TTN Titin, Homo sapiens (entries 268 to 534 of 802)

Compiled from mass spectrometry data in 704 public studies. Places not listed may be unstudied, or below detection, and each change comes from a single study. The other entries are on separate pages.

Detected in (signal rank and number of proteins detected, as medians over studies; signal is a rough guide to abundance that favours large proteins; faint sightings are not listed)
- MDA-MB-231 cells; no. 2000 of 4800 (10 studies, middle half 1700 to 2700)
- breast; no. 2400 of 6600 (2 studies, 940 to 3900)
- umbilical cord blood; no. 1400 of 2200 (1 study)
- PEO1 cells; no. 2300 of 6300 (1 study)
- LS174T cells; no. 2000 of 4700 (2 studies, 1200 to 2900)
- mammary epithelial and breast cancer cell lines; no. 1900 of 4300 (1 study)
- H1792 cells; no. 1600 of 2900 (1 study)
- pancreas; no. 2000 of 4500 (3 studies, 1300 to 3400)
- prostate cancer cells; no. 2700 of 8400 (2 studies, 650 to 4800)
- keratinocytes; no. 2000 of 4200 (3 studies, 1100 to 2100)
- 22Rv1 cells; no. 2300 of 6000 (4 studies, 860 to 3100)
- melanoma; no. 2600 of 7400 (2 studies, 930 to 4300)
- MOLT-4 cells; no. 2400 of 6100 (1 study)
- NT2 cells; no. 1400 of 2200 (1 study)
- HUVEC; no. 2500 of 6500 (3 studies, 1800 to 5500)
- MDA-MB-468 cells; no. 2200 of 5000 (2 studies, 960 to 3400)
- AsPC-1 cells; no. 2100 of 4600 (2 studies, 930 to 3200)
- CD8+ T cell clones; no. 1700 of 2800 (1 study)
- HEK293 cells; no. 2400 of 6100 (19 studies, middle half 1600 to 3800)
- breast cell lines; no. 1500 of 2300 (1 study)
- coronary artery smooth muscle cells; no. 1900 of 3800 (1 study)
- glioma stem cells; no. 2600 of 7000 (1 study)
- H460 cells; no. 2200 of 4800 (2 studies, 1200 to 3100)
- low-grade serous ovarian carcinoma cell lines; no. 2300 of 5500 (1 study)
- Jurkat cells; no. 2500 of 6500 (7 studies, 1200 to 3900)
- VL-17A cells; no. 2500 of 6100 (1 study)
- skin-derived mast cells; no. 2000 of 4100 (1 study)
- hepatic progenitor cells; no. 1900 of 3400 (1 study)
- WPMY-1 cells; no. 1800 of 3100 (1 study)
- GAMG cells; no. 2800 of 7400 (1 study)
- SQ20B cells; no. 1900 of 3200 (1 study)
- 293T cells (Homo sapiens with Severe acute respiratory syndrome coronavirus 2); no. 2800 of 7600 (1 study)
- AML blasts; no. 2500 of 5800 (2 studies, 1800 to 3200)
- MIA PaCa-2 cells; no. 2400 of 5200 (4 studies, 960 to 5800)
- KM12C cells; no. 2700 of 6800 (1 study)
- UM-UC-3 cells; no. 1900 of 3100 (1 study)
- SW1710 cells; no. 1700 of 2500 (1 study)
- Huh7 cells (Homo sapiens with Severe acute respiratory syndrome coronavirus 2); no. 2600 of 5900 (2 studies, 2000 to 3100)
- H226 cells; no. 1900 of 3100 (1 study)
- N/TERT keratinocytes; no. 2300 of 4700 (1 study)
- Calu-3 cells (Homo sapiens with Severe acute respiratory syndrome coronavirus 2); no. 2900 of 7400 (1 study)
- fibroblasts; no. 2600 of 5700 (4 studies, 790 to 4200)
- ovarian tumor; no. 3000 of 7700 (2 studies, 2500 to 3500)
- H4 neuroglioma cells; no. 2000 of 3500 (1 study)
- LNCaP AI cells; no. 2800 of 6700 (1 study)
- HT-1080 cells; no. 3100 of 8200 (3 studies, 1100 to 5700)
- dermal lymphatic endothelial cells; no. 2300 of 4600 (1 study)
- RD cells; no. 3000 of 7700 (2 studies, 1400 to 4700)
- CD4+ T cells; no. 2500 of 5200 (2 studies, 1000 to 4000)
- CD3+ T cells; no. 1900 of 3100 (1 study)
- transplanted colon organoids; no. 2400 of 4700 (1 study)
- ABC-1 cells; no. 2000 of 3300 (1 study)
- primary hepatocytes; no. 2500 of 4900 (3 studies, 1100 to 2700)
- KM12 cells; no. 2900 of 6700 (1 study)
- SK-N-SH cells; no. 2000 of 3300 (1 study)
- dentate gyrus; no. 2500 of 4900 (1 study)
- KM12L4a cells; no. 2700 of 5600 (1 study)
- KM12SM cells; no. 2900 of 6700 (1 study)
- T47D cells; no. 2300 of 4200 (2 studies, 1700 to 2900)
- A1847 cells; no. 2400 of 4400 (1 study)
- Merkel cell carcinoma xenograft tumor (Homo sapiens with Mus musculus); no. 3700 of 11000 (1 study)
- induced neurons; no. 3200 of 7600 (1 study)
- A-498 cells; no. 2100 of 3300 (1 study)
- U-87 MG cells; no. 3300 of 7900 (2 studies, 3200 to 3400)
- 293T cells; no. 3200 of 7600 (1 study)
- A549 cells (Homo sapiens with Influenza A virus); no. 2800 of 5600 (1 study)
- pancreatic cancer cell lines; no. 2200 of 3500 (1 study)
- circulating osteoprogenitor cells; no. 2000 of 2900 (1 study)
- OCI-Ly1 cells; no. 3300 of 7900 (1 study)
- OPM-2 cells; no. 3300 of 8100 (1 study)
- neutrophils; no. 2100 of 3200 (1 study)
- Tig120 fibroblasts; no. 2200 of 3500 (1 study)
- Huh7 xenograft tumor (Homo sapiens with Mus musculus); no. 2500 of 4400 (1 study)
- giant cell tumor of bone cells; no. 3100 of 7000 (1 study)
- QBI-293 cells; no. 3100 of 7000 (1 study)
- SKOV3-IP1 cells; no. 3000 of 6300 (1 study)
- SK-N-SH cells (Homo sapiens with Japanese encephalitis virus); no. 2100 of 3200 (1 study)
- Huh7 cells; no. 3300 of 7600 (5 studies, 2700 to 6100)
- induced pluripotent stem cells; no. 3300 of 7800 (7 studies, 740 to 4200)
- epidermis of skin equivalent; no. 2300 of 3700 (1 study)
- adrenal gland; no. 3100 of 6900 (2 studies, 1500 to 4700)
- skin; no. 2200 of 3400 (3 studies, 810 to 3300)
- SK-N-SH cells (Homo sapiens with West Nile virus); no. 2100 of 3200 (1 study)
- nasal epithelium ALI culture; no. 2500 of 4300 (1 study)
- SiHa cells (Homo sapiens with Human papillomavirus type 16); no. 2400 of 3900 (1 study)
- gastric cancer cell lines; no. 3300 of 7500 (1 study)
- SW48 cells; no. 2200 of 3400 (1 study)
- BLM cells; no. 3400 of 7700 (1 study)
- lung microvascular endothelial cells; no. 2600 of 4600 (1 study)
- NT2-D1 cells; no. 2700 of 4800 (1 study)
- hepatic stellate cells; no. 3100 of 6400 (1 study)
- neural progenitor cells; no. 3300 of 7500 (2 studies, 2500 to 4200)
- intestinal organoid monolayers; no. 3100 of 6300 (1 study)
- BeWo b30 cells; no. 2500 of 4000 (1 study)
- nasal epithelium ALI culture (Homo sapiens with Severe acute respiratory syndrome coronavirus 2); no. 2500 of 4300 (1 study)
- U1 cells (Homo sapiens with Human immunodeficiency virus 1); no. 3100 of 6400 (1 study)
- Ramos cells; no. 2600 of 4600 (2 studies, 1700 to 3600)
- astrocytes (Homo sapiens with Severe acute respiratory syndrome coronavirus 2); no. 2900 of 5600 (1 study)
- HaCaT cells; no. 3300 of 7100 (4 studies, 870 to 6200)
- BT-474 cells; no. 3500 of 8000 (2 studies, 1000 to 6000)
- HT-29 cells; no. 3200 of 6600 (2 studies, 1500 to 5000)
- testis; no. 3000 of 5700 (1 study)
- hippocampus; no. 2700 of 4700 (2 studies, 2500 to 2900)
- Ishikawa cells; no. 2500 of 3900 (1 study)
- intestinal organoid monolayers (Homo sapiens with microbial community); no. 3200 of 6300 (1 study)
- TEX cells; no. 3300 of 6800 (1 study)
- Caco-2 cells (Homo sapiens with Severe acute respiratory syndrome coronavirus 2); no. 2900 of 5200 (3 studies, 2300 to 3200)
- HFFF2 cells (Homo sapiens with Human betaherpesvirus 5); no. 3400 of 6800 (1 study)
- platelets; no. 2400 of 3500 (3 studies, 840 to 2400)
- cancer cell lines; no. 3500 of 7300 (1 study)
- PeTa cells; no. 2500 of 3700 (1 study)
- proximal tubular epithelial cells; no. 3300 of 6400 (1 study)
- trophectoderm-like cells; no. 3800 of 8600 (1 study)
- exocrine pancreas parenchyma; no. 3200 of 5900 (1 study)
- embryoid bodies; no. 3500 of 7200 (1 study)
- WaGa cells (Homo sapiens with Merkel cell polyomavirus); no. 2700 of 4200 (1 study)
- astrocytes (Homo sapiens with Human immunodeficiency virus 1 with Severe acute respiratory syndrome coronavirus 2); no. 3100 of 5600 (1 study)
- MD55A3 cells; no. 3600 of 7700 (1 study)
- DKFZ-BT40 cells; no. 3100 of 5600 (1 study)
- kidney cortex; no. 3300 of 6200 (1 study)
- SW1990 cells; no. 3500 of 7000 (1 study)
- HBEC3-KT cells; no. 2900 of 4600 (1 study)
- Calu-3 cells; no. 3700 of 7400 (1 study)
- A549-ACE2 cells; no. 3300 of 5700 (3 studies, 1400 to 3800)
- LP-1 cells; no. 4000 of 8100 (1 study)
- brain; no. 3500 of 6300 (1 study)
- EBC-1 cells; no. 3700 of 7100 (1 study)
- CA1 region of hippocampus; no. 3200 of 5300 (1 study)
- THP-1 cells (Homo sapiens with Semliki Forest virus); no. 3100 of 4900 (1 study)
- kidney tubulointerstitium; no. 3700 of 6800 (1 study)
- A549-ACE2 cells (Homo sapiens with Severe acute respiratory syndrome coronavirus 2); no. 3400 of 5700 (3 studies, 1600 to 3600)
- AC16 cells (Homo sapiens with Severe acute respiratory syndrome coronavirus 2); no. 3000 of 4400 (1 study)
- K029A cells; no. 3600 of 6300 (1 study)
- HLE-B3 cells; no. 3100 of 4600 (1 study)
- HFFF-TERT fibroblasts (Homo sapiens with Human betaherpesvirus 5); no. 4000 of 7800 (1 study)
- MEG-01 cells; no. 3900 of 7400 (1 study)
- OVCAR-8 cells; no. 3700 of 6600 (1 study)
- bladder cancer cell lines; no. 3200 of 4900 (1 study)
- astrocytes; no. 3500 of 5600 (1 study)
- entorhinal cortex; no. 3200 of 4800 (1 study)
- MCF10A cells; no. 4000 of 7200 (3 studies, 1100 to 4900)
- kidney tubules; no. 3300 of 5000 (1 study)
- HFFF2 cells; no. 3900 of 6700 (1 study)
- pancreatic stroma; no. 3500 of 5300 (1 study)
- TIG-3 cells; no. 3900 of 6700 (1 study)
- RPMI-8226 cells; no. 3800 of 6200 (2 studies, 2400 to 5200)
- SUM159PT cells; no. 3800 of 6200 (2 studies, 3200 to 4500)
- HMC3 cells; no. 4400 of 8200 (1 study)
- urothelial cells; no. 4200 of 7500 (1 study)
- WM239A cells; no. 4200 of 7200 (1 study)
- urothelial cells (Homo sapiens with BK polyomavirus); no. 4300 of 7500 (1 study)
- renal proximal tubular epithelial cells; no. 4400 of 7500 (1 study)
- renal proximal tubular epithelial cells (Homo sapiens with BK polyomavirus); no. 4400 of 7500 (1 study)
- HaCaT cells (Homo sapiens with Human alphaherpesvirus 1); no. 3900 of 5800 (1 study)
- fibroblasts (Homo sapiens with Human betaherpesvirus 5); no. 4300 of 6900 (1 study)
- bone marrow plasma cells; no. 4100 of 5900 (1 study)
- liver metastasis; no. 4400 of 7000 (1 study)
- HFFF-TERT fibroblasts (Homo sapiens with human cytomegalovirus); no. 4600 of 7300 (1 study)
- liver sinusoidal endothelial cells; no. 4500 of 6800 (1 study)
- JJN-3 cells; no. 5100 of 8400 (1 study)
- foreskin fibroblasts; no. 4800 of 7200 (1 study)
- cultured breast cell line; no. 4700 of 6900 (1 study)
- NCI-H929 cells; no. 5300 of 8500 (1 study)
- SK-MEL-147 cells; no. 5300 of 8000 (1 study)
- valve interstitial cells; no. 5300 of 7600 (1 study)
- SK-MEL-2 cells; no. 5600 of 8000 (1 study)
- LS180 cells; no. 6700 of 11000 (1 study)
- prefrontal cortex; no. 5900 of 8500 (1 study)

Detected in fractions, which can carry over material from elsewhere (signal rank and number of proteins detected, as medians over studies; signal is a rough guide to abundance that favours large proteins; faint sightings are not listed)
- skeletal muscle, mitochondria-enriched fraction; no. 3 of 1100 (1 study)
- left ventricle, extracellular matrix; no. 3 of 190 (1 study)
- myotubes, culture medium; no. 40 of 2500 (1 study)
- virions (Zaire ebolavirus with Homo sapiens); no. 81 of 3300 (1 study)
- adipose-derived stem cells, culture medium; no. 57 of 700 (1 study)
- OMM2.5 cells, extracellular vesicles; no. 92 of 1600 (1 study)
- Man-13 embryonic stem cells, culture medium; no. 170 of 2300 (1 study)
- blood plasma, depleted of abundant proteins; no. 140 of 1600 (7 studies, 79 to 360)
- HEK293T cells, culture medium; no. 200 of 1600 (1 study)
- HEK293 cells, polysome fractions 11-20; no. 240 of 2300 (1 study)
- skin fibroblasts, extracellular vesicles; no. 130 of 520 (1 study)
- HEK293 cells, polysome fractions 9-10; no. 310 of 2900 (1 study)
- ASC52telo cells, extracellular vesicles; no. 410 of 3700 (1 study)
- pancreatic stellate cells, cell surface; no. 310 of 1800 (1 study)
- endothelial cell-pericyte junctions, cell-cell junctions; no. 180 of 630 (1 study)
- spinal microtissues, culture medium; no. 220 of 830 (1 study)
- HT-1197 cells, amyloid fraction; no. 300 of 1500 (1 study)
- brain microvascular endothelial cells, extracellular vesicles; no. 330 of 1500 (1 study)
- iPSC-derived cardiomyocytes, culture medium; no. 360 of 1500 (1 study)
- HEK293 cells, nucleoplasm; no. 570 of 3700 (2 studies, 190 to 940)
- PANC-1 cells, culture medium; no. 370 of 1600 (1 study)
- cardiac progenitor cells, extracellular vesicles; no. 300 of 1100 (1 study)
- Huh7 cells, nucleus; no. 630 of 4200 (1 study)
- HPDE cells, culture medium; no. 440 of 2000 (1 study)
- pancreatic stellate cells, culture medium; no. 460 of 2100 (1 study)
- AMO-1 cells, cell surface; no. 480 of 2200 (1 study)
- mesenchymal stromal cells, extracellular vesicles; no. 500 of 2200 (1 study)
- SUIT-2 cells, culture medium; no. 500 of 1900 (1 study)
- liver, RIPA-soluble fraction; no. 570 of 2200 (1 study)
- Jurkat cells, extracellular vesicles; no. 810 of 4100 (2 studies, 610 to 1000)
- angular gyrus, Sarkosyl-soluble fraction; no. 840 of 4000 (1 study)
- breast adipose tissue, extracellular vesicles; no. 660 of 2300 (1 study)
- HEK293 cells, soluble fraction; no. 900 of 4200 (1 study)
- SU-DHL-5 cells, chromatin; no. 810 of 3400 (1 study)
- MIA PaCa-2 cells, culture medium; no. 710 of 2600 (1 study)
- PC-3 cells, extracellular vesicles; no. 970 of 3600 (1 study)
- iPSC-derived cardiac fibroblast matrix, decellularized extracellular matrix; no. 1200 of 5700 (1 study)
- HEK293 cells, mitochondria; no. 1100 of 4200 (1 study)
- A549 cells, late endosomes (Homo sapiens with Influenza A virus); no. 1500 of 7200 (1 study)
- liver, microsomes; no. 1100 of 3800 (1 study)
- cerebral cortex, microvessels; no. 1600 of 6100 (1 study)
- IMR-90 cells, insoluble fraction; no. 1900 of 7300 (1 study)
- angular gyrus, sarkosyl-insoluble fraction; no. 2200 of 7500 (1 study)

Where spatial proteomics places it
- microtubule cytoskeleton; HEK293 cells
- mitochondrion (UniProt gives cytoplasm and nucleus); SGBS adipocytes

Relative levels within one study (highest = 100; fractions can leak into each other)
- induced pluripotent stem cells 100, embryoid bodies 74, foreskin fibroblasts 45
- foreskin fibroblasts 100, embryoid bodies 70, embryonic stem cells 39
- SEM cells cell surface 100, EBV B lymphoblastoid cells cell surface 72, BV-173 cells cell surface 65, RS4;11 cells cell surface 65
- Jurkat cells 100, HEK293T cells 78, CAL-33 cells 70, SK-N-AS cells 42
- adipocytes 100, stromal vascular fraction 48, white adipose tissue 43
- BLM cells 100, SK-MEL-147 cells 65, SK-MEL-2 cells 59, NCI-H2030 cells 54, down to K562 cells 33
- AsPC-1 cells 100, SW1990 cells 79, Panc 10.05 cells 43, PANC-1 cells 39, down to MIA PaCa-2 cells 29
- fractions of MDA-MB-231 cells: large extracellular vesicles 100, small extracellular vesicles 33, motile vesicles 18, blebbisomes 13

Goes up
- primary human brain astrocytes cultured from healthy cortical tissue | SARS-CoV-2 infection vs mock | 1.5x (n=3)
- human Calu-3 cells | SARS-CoV-2 infection (24 h) vs mock | 2x (n=3)
- cultured human cells (FamC set) | Torin plus CK2 inhibitor vs Torin alone | 1.6x (n=4)
- cultured human cells (FamC set) | Torin plus ATR inhibitor vs Torin alone | 1.9x (n=4)
- embryoid bodies differentiated from human HS980 embryonic stem cells vs human HS980 embryonic stem cells | embryoid body differentiation vs undifferentiated stem cells | 1.8x (n=3)
- FACS-sorted erythroid cells from in vitro differentiation of human CD34+ hematopoietic stem and progenitor cells | polychromatophilic stage vs late basophilic stage | 2x (n=4)
- FACS-sorted erythroid cells from in vitro differentiation of human CD34+ hematopoietic stem and progenitor cells | orthochromatic stage vs polychromatophilic stage | 1.6x (n=4)
- esophageal biopsies from humans | Barrett's esophagus vs normal esophagus | 6.1x (n=5)
- human embryonic stem cell-derived skeletal muscle myotubes (GENEA016 line) differentiated in culture | testosterone, follistatin and myokine cocktail combined vs untreated | 2.2x (n=3)
- human embryonic stem cell-derived skeletal muscle myotubes (GENEA016 line) differentiated in culture | follistatin vs untreated | 2.4x (n=3)
- human hTERT RPE-1 retinal pigment epithelial cells | ionizing radiation-induced senescence vs proliferating cells | 1.6x (n=4)
- NP-40-soluble fraction of human IMR90 lung fibroblasts | replicative senescent vs proliferative | 1.6x (n=4)
- H9 human embryonic stem cells differentiating into induced neurons by NGN2 induction | day 1 vs day 0 of neuronal differentiation | 1.4x (n=2)
- H9 human embryonic stem cells differentiating into induced neurons by NGN2 induction | day 6 vs day 0 of neuronal differentiation | 1.6x (n=2)
- H9 human embryonic stem cells differentiating into induced neurons by NGN2 induction | day 8 vs day 0 of neuronal differentiation | 2.9x (n=2)
- H9 human embryonic stem cells differentiating into induced neurons by NGN2 induction | day 10 vs day 0 of neuronal differentiation | 2.6x (n=2)
- H9 human embryonic stem cells differentiating into induced neurons by NGN2 induction | day 12 vs day 0 of neuronal differentiation | 3x (n=2)
- decellularized extracellular matrix deposited by iPSC-derived cardiac fibroblasts | pro-fibrotic conditions (no bFGF, higher seeding density) vs control (bFGF) | 2.6x (n=3)
- human iPSC-derived cardiomyocytes | day 60 vs day 5 of maturation, wild type | 3.1x (n=3)
- human iPSC-derived cardiomyocytes | day 60 vs day 5 of maturation, cTnC D65A mutant | 1.8x (n=3)
- human KOLF2.1J iPSCs differentiated into neurons in culture | day 7 of neuronal differentiation vs undifferentiated iPSCs | 5.6x (n=5)
- human KOLF2.1J iPSCs differentiated into neurons in culture | day 10 of neuronal differentiation vs undifferentiated iPSCs | 7.5x (n=5)
- human KOLF2.1J iPSCs differentiated into neurons in culture | day 14 of neuronal differentiation vs undifferentiated iPSCs | 6.2x (n=5)
- human KOLF2.1J iPSCs differentiated into neurons in culture | day 21 of neuronal differentiation vs undifferentiated iPSCs | 5.5x (n=5)
- human KOLF2.1J iPSCs differentiated into neurons in culture | day 28 of neuronal differentiation vs undifferentiated iPSCs | 9.8x (n=5)
- human Ff-I01 iPSCs differentiated into hepatocyte-like cells in 2D culture | day 11 of differentiation vs day 0 iPSCs | 1.9x (n=3)
- human Ff-I01 iPSCs differentiated into hepatocyte-like cells in 2D culture | day 13 of differentiation vs day 0 iPSCs | 2x (n=3)
- human Ff-I01 iPSCs differentiated into hepatocyte-like cells in 2D culture | day 17 of differentiation vs day 0 iPSCs | 3.1x (n=2)
- immortalized human KM155C25 skeletal muscle satellite cells | differentiation day 1 (24 h) vs proliferating myoblasts (day -1) | 2x (n=3)
- immortalized human KM155C25 skeletal muscle satellite cells | differentiation day 2 (48 h) vs proliferating myoblasts (day -1) | 3.3x (n=3)
- immortalized human KM155C25 skeletal muscle satellite cells | differentiation day 3 (72 h) vs proliferating myoblasts (day -1) | 6.5x (n=3)
- immortalized human KM155C25 skeletal muscle satellite cells | differentiation day 4 (96 h) vs proliferating myoblasts (day -1) | 7.6x (n=3)
- human MCF10A cells | TGF-β1 (10 days) vs untreated | 1.5x (n=2)
- human MIA PaCa-2 pancreatic cancer cells | JPH203 plus MK-2206 vs JPH203 alone | 1.5x (n=3)
- human MO3.13 oligodendroglial cell line | PMA (96 h) vs untreated | 16x (n=3)
- human MO3.13 oligodendroglial cell line | PMA vs untreated | 5.3x (n=3)
- immortalized human skeletal muscle cells (7304.1 line) in differentiation medium | USP18 knockdown vs control siRNA, both in differentiation medium | 3.1x (n=3)
- primary human myotubes differentiated in culture from skeletal muscle myoblasts in serum-free medium | IGF1 supplementation vs none, day 9 of differentiation | 1.6x (n=4)
- primary human myotubes differentiated in culture from skeletal muscle myoblasts in serum-free medium | day 10 vs day 1 of differentiation, without IGF1 | 1.7x (n=4)
- primary human myotubes differentiated in culture from skeletal muscle myoblasts in serum-free medium | day 10 vs day 1 of differentiation, with IGF1 | 2.6x (n=4)
- pancreatic cells differentiated in vitro from human embryonic stem cell line HUES8 | day 59 duct-like organoids vs day 13 pancreatic progenitors | 2.4x (n=3)
- human PC3 cells | compound T (48 h) vs DMSO | 1.6x (n=3)
- human ReNcell neural stem cells differentiated into neurons | day 18 vs day 0 of neuronal induction, 2D culture | 2.2x (n=2)
- sonicate fluid from arthroplasty components removed at revision surgery from people | periprosthetic joint infection vs non-infectious arthroplasty failure | 2.8x (n=24)
- human pluripotent stem cells differentiating into cerebral organoids | 4 days vs 0 min of differentiation | 1.5x (n=4)
- in vitro stimulated primary human T cells | chronic vs acute stimulation at day 8 | 1.7x (n=3)